**Xenopus laevis Electron transfer flavoprotein subunit alpha (etfa.S) [Q4QR22]**

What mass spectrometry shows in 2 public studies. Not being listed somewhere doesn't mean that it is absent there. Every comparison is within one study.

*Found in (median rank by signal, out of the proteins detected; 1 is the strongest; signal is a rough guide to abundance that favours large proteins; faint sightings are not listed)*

- animal cap blastomeres; #200 of 740 (1 study)
- D11 blastomere; #220 of 430 (1 study)

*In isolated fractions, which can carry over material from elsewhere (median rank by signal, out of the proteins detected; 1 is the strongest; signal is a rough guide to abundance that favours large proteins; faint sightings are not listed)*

- D11 blastomere, aspirated subcellular portion; #280 of 1200 (1 study)